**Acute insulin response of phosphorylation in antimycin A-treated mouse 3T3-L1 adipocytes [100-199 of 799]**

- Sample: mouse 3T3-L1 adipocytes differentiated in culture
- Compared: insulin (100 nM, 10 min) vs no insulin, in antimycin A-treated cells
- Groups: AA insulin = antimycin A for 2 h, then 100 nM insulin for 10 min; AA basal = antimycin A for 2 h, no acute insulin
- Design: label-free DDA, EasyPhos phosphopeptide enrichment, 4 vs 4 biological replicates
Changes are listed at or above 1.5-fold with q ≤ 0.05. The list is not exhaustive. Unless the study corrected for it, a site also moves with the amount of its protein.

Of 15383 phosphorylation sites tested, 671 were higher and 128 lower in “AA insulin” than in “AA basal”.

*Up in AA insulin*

| gene | site | accession | protein | fold | consistent replicates | q |
| --- | --- | --- | --- | --- | --- | --- |
| Sin3a | S431 | Q60520 | Paired amphipathic helix protein Sin3a | 13x | 4/4 | 0.004 |
| Proser2 | S223 | Q8C5R2 | Proline and serine-rich protein 2 | 13x | 3/3 | 0.002 |
| Ccdc6 | Y365 | D3YZP9 | Coiled-coil domain-containing protein 6 | 13x | 2/2 | 0.002 |
| Irs1 | S325 | P35569 | Insulin receptor substrate 1 | 12x | 4/4 | 0.003 |
| Rab11fip2 | S388 | G3XA57 | Rab11 family-interacting protein 2 | 12x | 4/4 | 0.002 |
| Mylk | T1796 | Q6PDN3 | Myosin light chain kinase, smooth muscle | 12x | 4/4 | 0.003 |
| Raph1 | S858 | F2Z3U3 | Ras association (RalGDS/AF-6) and pleckstrin homology domains 1 | 12x | 4/4 | 0.0005 |
| Ulk1 | S450 | O70405 | Serine/threonine-protein kinase ULK1 | 12x | 4/4 | 0.001 |
| Fam120c | S436 | Q8C3F2 | Constitutive coactivator of PPAR-gamma-like protein 2 | 12x | 4/4 | 0.009 |
| Arhgap22 | S397 | Q8BL80 | Rho GTPase-activating protein 22 | 12x | 4/4 | 0.0001 |
| Tbc1d4 | S595 | Q8BYJ6 | TBC1 domain family member 4 | 12x | 4/4 | 3e-05 |
| Grb10 | T509 | Q60760 | Growth factor receptor-bound protein 10 | 12x | 4/4 | 0.01 |
| Dock7 | S2119 | Q8R1A4 | Dedicator of cytokinesis protein 7 | 12x | 2/2 | 0.007 |
| Plec | Y4618 | Q9QXS1 | Plectin | 11x | 2/2 | 0.02 |
| Tjp1 | Y898 | P39447 | Tight junction protein 1 | 11x | 2/2 | 0.03 |
| Rbfox2 | Y68 | Q8BP71 | RNA binding protein fox-1 homolog 2 | 11x | 3/3 | 0.0002 |
| Rhbdf2 | S298 | Q80WQ6 | Inactive rhomboid protein 2 | 11x | 4/4 | 4e-05 |
| Mff | T112 | Q6PCP5 | Mitochondrial fission factor | 11x | 4/4 | 0.01 |
| Pxn | S137 | Q8VI36 | Paxillin | 10x | 4/4 | 0.04 |
| Crtc2 | T498 | Q3U182 | CREB-regulated transcription coactivator 2 | 10x | 3/3 | 0.004 |
| Plin3 | S245 | Q9DBG5 | Perilipin-3 | 10x | 4/4 | 9e-05 |
| Dennd4c | S1221 | A6H8H2 | DENN domain-containing protein 4C | 10x | 4/4 | 0.003 |
| Amfr | S542 | Q9R049 | E3 ubiquitin-protein ligase AMFR | 10x | 4/4 | 0.0001 |
| Irs2 | T677 | P81122 | Insulin receptor substrate 2 | 9.8x | 4/4 | 0.001 |
| Irs2 | S977 | P81122 | Insulin receptor substrate 2 | 9.7x | 3/3 | 0.002 |
| Iws1 | S666 | Q8C1D8 | Protein IWS1 homolog | 9.6x | 4/4 | 0.03 |
| Iqsec1 | S223 | Q8R0S2 | IQ motif and SEC7 domain-containing protein 1 | 9.5x | 4/4 | 0.002 |
| Ahnak | S136 | E9Q616 | AHNAK nucleoprotein | 9.4x | 4/4 | 2e-05 |
| Tns3 | S745 | Q5SSZ5 | Tensin-3 | 9.4x | 4/4 | 0.004 |
| Cdkn2aip | S124 | Q8BI72 | CDKN2A-interacting protein | 9.3x | 4/4 | 0.0004 |
| Plekhg3 | S1141 | Q4VAC9 | Pleckstrin homology domain-containing family G member 3 | 9.2x | 4/4 | 0.02 |
| Tns1 | S1054 | E9Q0S6 | Tensin-1 | 9.1x | 4/4 | 2e-05 |
| Add3 | T11 | Q9QYB5 | Gamma-adducin | 9x | 2/2 | 0.04 |
| Eif4ebp1 | S12 | Q60876 | Eukaryotic translation initiation factor 4E-binding protein 1 | 9x | 3/3 | 0.03 |
| Iws1 | S667 | Q8C1D8 | Protein IWS1 homolog | 9x | 4/4 | 4e-05 |
| Slc9a1 | T784 | Q61165 | Sodium/hydrogen exchanger 1 | 8.9x | 2/2 | 0.02 |
| Sash1 | S1020 | P59808 | SAM and SH3 domain-containing protein 1 | 8.9x | 4/4 | 0.01 |
| Sos1 | T1249 and/or S1251 | Q62245 | Son of sevenless homolog 1 | 8.9x | 3/3 | 0.003 |
| Abhd15 | S425 | Q5F2F2 | Protein ABHD15 | 8.9x | 4/4 | 4e-05 |
| Spag7 | S219 | Q7TNE3 | Sperm-associated antigen 7 | 8.9x | 4/4 | 3e-05 |
| Pik3r4 | S909 | Q8VD65 | Phosphoinositide 3-kinase regulatory subunit 4 | 8.9x | 2/2 | 0.002 |
| Hdgfl2 | S454 | Q3UMU9 | Hepatoma-derived growth factor-related protein 2 | 8.9x | 4/4 | 0.03 |
| Arhgap29 | S1039 | Q8CGF1 | Rho GTPase-activating protein 29 | 8.8x | 2/2 | 0.0005 |
| Washc2 | T833 | Q6PGL7 | WASH complex subunit 2 | 8.7x | 4/4 | 6e-05 |
| Hdgf | S107 | P51859 | Hepatoma-derived growth factor | 8.7x | 4/4 | 0.003 |
| Wdr81 | S1570 | Q5ND34 | WD repeat-containing protein 81 | 8.6x | 4/4 | 0.01 |
| Pde3b | S296 | Q61409 | cGMP-inhibited 3',5'-cyclic phosphodiesterase 3B | 8.6x | 4/4 | 0.0002 |
| Nfix | S265 | P70257 | Nuclear factor 1 X-type | 8.6x | 4/4 | 2e-05 |
| Cux1 | S1471 | P53564 | Homeobox protein cut-like 1 | 8.5x | 2/2 | 0.03 |
| Mtss2 | Y567 | Q6P9S0 | Protein MTSS 2 | 8.5x | 4/4 | 0.0002 |

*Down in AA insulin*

| gene | residue | protein id | protein name | fold | consistent replicates | q |
| --- | --- | --- | --- | --- | --- | --- |
| Cdc42bpb | S1688 | Q7TT50 | Serine/threonine-protein kinase MRCK beta | 2.4x | 4/4 | 0.05 |
| Ppp1r3d | S113 | A2AJW4 | Protein phosphatase 1 regulatory subunit | 2.4x | 4/4 | 0.004 |
| Nfia | S358 | Q02780 | Nuclear factor 1 A-type | 2.3x | 3/3 | 0.02 |
| Nrip1 | S799 | Q8CBD1 | Nuclear receptor-interacting protein 1 | 2.3x | 4/4 | 0.01 |
| Slain2 | S392 | Q8CI08 | SLAIN motif-containing protein 2 | 2.3x | 4/4 | 0.003 |
| Zranb2 | S288 | Q9R020 | Zinc finger Ran-binding domain-containing protein 2 | 2.3x | 4/4 | 0.03 |
| Sh2d3c | S22 | Q9QZS8 | SH2 domain-containing protein 3C | 2.3x | 4/4 | 0.02 |
| Jade1 | S804 | Q6ZPI0 | Protein Jade-1 | 2.2x | 4/4 | 0.02 |
| Baz1a | T1413 | O88379 | Bromodomain adjacent to zinc finger domain protein 1A | 2.2x | 3/3 | 0.04 |
| Plin1 | S126 | Q8CGN5 | Perilipin-1 | 2.2x | 4/4 | 0.05 |
| Rbsn | S225 | Q80Y56 | Rabenosyn-5 | 2.2x | 4/4 | 0.04 |
| Tbc1d4 | S604 | Q8BYJ6 | TBC1 domain family member 4 | 2.2x | 3/3 | 0.03 |
| Ccdc124 | S117 | Q9D8X2 | Coiled-coil domain-containing protein 124 | 2.2x | 4/4 | 0.003 |
| Iws1 | T672 | Q8C1D8 | Protein IWS1 homolog | 2.2x | 4/4 | 0.006 |
| Ahnak | T5590 | E9Q616 | AHNAK nucleoprotein | 2.1x | 4/4 | 0.02 |
| Lipe | S512 | P54310 | Hormone-sensitive lipase | 2.1x | 4/4 | 0.004 |
| Abcf1 | S103 | Q6P542 | ATP-binding cassette sub-family F member 1 | 2.1x | 4/4 | 0.03 |
| Trarg1 | S80 | Q8C838 | Trafficking regulator of GLUT4 1 | 2x | 4/4 | 0.04 |
| Irf2bp2 | S443 | E9Q1P8 | Interferon regulatory factor 2-binding protein 2 | 2x | 4/4 | 0.008 |
| Fnbp1 | S299 | Q80TY0 | Formin-binding protein 1 | 2x | 4/4 | 0.004 |
| Irs1 | S343 | P35569 | Insulin receptor substrate 1 | 2x | 4/4 | 0.01 |
| Gtf2f1 | S433 | Q3THK3 | General transcription factor IIF subunit 1 | 2x | 4/4 | 0.003 |
| Khdrbs1 | S58 | Q60749 | KH domain-containing, RNA-binding, signal transduction-associated protein 1 | 2x | 4/4 | 0.0008 |
| Myl12b/Myl9 | S20 | Q3THE2 | Myosin regulatory light chain 12B | 2x | 3/3 | 0.04 |
| Sh3pxd2a | S1034 | O89032 | SH3 and PX domain-containing protein 2A | 2x | 4/4 | 0.03 |
| Map9 | S414 | Q3TRR0 | Microtubule-associated protein 9 | 2x | 4/4 | 0.02 |
| Pbx2 | S330 | O35984 | Pre-B-cell leukemia transcription factor 2 | 2x | 4/4 | 0.004 |
| Pgm1 | S117 | Q9D0F9 | Phosphoglucomutase-1 | 2x | 4/4 | 0.04 |
| MGI:2138299 | S189 | Q922M7 | Ashwin | 2x | 4/4 | 0.007 |
| Cdc42ep4 | S140 | Q9JM96 | Cdc42 effector protein 4 | 1.9x | 4/4 | 0.03 |
| Mycbp2 | S2889 | Q7TPH6 | E3 ubiquitin-protein ligase MYCBP2 | 1.9x | 4/4 | 0.02 |
| Cdc42ep4 | S136 | Q9JM96 | Cdc42 effector protein 4 | 1.9x | 4/4 | 0.008 |
| C1qbp | S201 | O35658 | Complement component 1 Q subcomponent-binding protein, mitochondrial | 1.9x | 4/4 | 0.04 |
| Klc1 | S520 and/or S523 | O88447 | Kinesin light chain 1 | 1.9x | 4/4 | 0.01 |
| Ahnak | S2948 | E9Q616 | AHNAK nucleoprotein | 1.9x | 4/4 | 0.006 |
| Irf2bp2 | S440 | E9Q1P8 | Interferon regulatory factor 2-binding protein 2 | 1.9x | 4/4 | 0.007 |
| Ahnak | S4238 | E9Q616 | AHNAK nucleoprotein | 1.8x | 4/4 | 0.01 |
| Cic | S2284 | Q924A2 | Protein capicua homolog | 1.8x | 2/2 | 0.05 |
| Mia3 | S1917 | Q8BI84 | Transport and Golgi organization protein 1 homolog | 1.8x | 4/4 | 0.04 |
| Cic | S774 | Q924A2 | Protein capicua homolog | 1.8x | 4/4 | 0.02 |
| Slain2 | S354 | Q8CI08 | SLAIN motif-containing protein 2 | 1.8x | 4/4 | 0.03 |
| Eva1b | T149 | Q8K2Y3 | Protein eva-1 homolog B | 1.8x | 3/3 | 0.05 |
| Eif4enif1 | S137 | Q9EST3 | Eukaryotic translation initiation factor 4E transporter | 1.8x | 4/4 | 0.02 |
| Cep170b | T338 | Q80U49 | Centrosomal protein of 170 kDa protein B | 1.8x | 4/4 | 0.02 |
| Cep170b | S340 | Q80U49 | Centrosomal protein of 170 kDa protein B | 1.8x | 4/4 | 0.02 |
| Tns1 | S1062 | E9Q0S6 | Tensin-1 | 1.8x | 4/4 | 0.03 |
| Ybx3 | S328 | Q9JKB3 | Y-box-binding protein 3 | 1.8x | 4/4 | 0.03 |
| Ahnak | S2566 | E9Q616 | AHNAK nucleoprotein | 1.8x | 4/4 | 0.02 |
| Tnks1bp1 | S429 | P58871 | 182 kDa tankyrase-1-binding protein | 1.8x | 4/4 | 0.004 |
| Pdap1 | S60 and/or S63 | Q3UHX2 | 28 kDa heat- and acid-stable phosphoprotein | 1.8x | 4/4 | 0.04 |